Trafficking protein particle complex subunit 8 (Trappc8), Rattus norvegicus [F1M9W9]

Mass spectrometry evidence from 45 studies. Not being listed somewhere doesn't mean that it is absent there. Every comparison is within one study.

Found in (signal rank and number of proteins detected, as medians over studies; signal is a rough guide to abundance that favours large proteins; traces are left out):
submandibular gland  #140 of 4700 (1 study)
heart primordium  #920 of 7200 (1 study)
neurointermediate lobe of pituitary  #980 of 7400 (2 studies, 710 to 1300)
prostate  #720 of 3900 (1 study)
primitive heart tube  #1100 of 7100 (1 study)
spermatids  #1400 of 4200 (1 study)
spermatocytes  #1400 of 4300 (1 study)
spinal cord  #1800 of 6700 (2 studies, 740 to 2800)
heart  #2000 of 6500 (2 studies, 1400 to 2500)
right atrium  #1900 of 5700 (1 study)
left atrium  #1900 of 5600 (1 study)
liver  #2100 of 5900 (2 studies, 1500 to 2600)
right ventricle  #2000 of 5300 (1 study)
frontal cortex  #2100 of 5800 (2 studies, 1400 to 2800)
left ventricle  #2100 of 5400 (1 study)
hippocampus  #2100 of 5200 (6 studies, 1400 to 3100)
NR8383 cells  #2300 of 6000 (1 study)
Sertoli cells  #2000 of 4400 (1 study)
kidney  #2700 of 7600 (2 studies, 2600 to 2800)
atrial cardiomyocytes  #2000 of 4400 (1 study)
oligodendrocyte precursor cells  #1800 of 3400 (1 study)
heart left ventricle  #1800 of 3300 (2 studies, 1700 to 1900)
lung  #2800 of 7600 (2 studies, 2400 to 3100)
cortical neurons  #2200 of 4700 (1 study)
ovary  #1600 of 2400 (1 study)
cultured neuronal cells  #2600 of 6300 (1 study)
cardiomyocytes  #2400 of 5500 (1 study)
medial prefrontal cortex  #2400 of 4500 (1 study)
PC12 cells  #2300 of 3900 (1 study)
brain  #2800 of 6100 (2 studies, 1300 to 4400)
cerebral cortex  #2300 of 3900 (1 study)
thymus  #2300 of 3800 (1 study)
cerebellum molecular layer  #2700 of 5100 (1 study)
nucleus accumbens  #3000 of 5900 (2 studies, 2900 to 3000)
trigeminal ganglion  #2700 of 4800 (1 study)
INS-1E cells  #4000 of 10000 (1 study)
cerebellar white matter  #2800 of 4900 (1 study)
testis  #3300 of 5600 (1 study)
medial amygdala  #3100 of 4500 (1 study)
glomerulus  #3700 of 6200 (1 study)
bone marrow mesenchymal stromal cells  #4300 of 7300 (1 study)
kidney tubules  #4000 of 5900 (1 study)

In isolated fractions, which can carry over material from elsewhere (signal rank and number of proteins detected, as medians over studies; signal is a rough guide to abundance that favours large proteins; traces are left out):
brain, synaptic vesicles  #320 of 2300 (2 studies, 260 to 380)
frontal cortex, synaptosomes  #1500 of 6700 (1 study)

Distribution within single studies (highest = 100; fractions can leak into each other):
fractions of INS-1E cells: cytoplasm 100, whole 42, membranes 36, nucleus 10

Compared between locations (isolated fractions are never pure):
synaptic vesicle fraction vs synaptosome fraction [Rattus norvegicus brain]: 12x higher (n=3)
cytoplasm vs total lysate [Rattus norvegicus INS-1E cells]: 1.8x higher (n=3)
nucleus vs total lysate [Rattus norvegicus INS-1E cells]: 4.2x lower (n=3)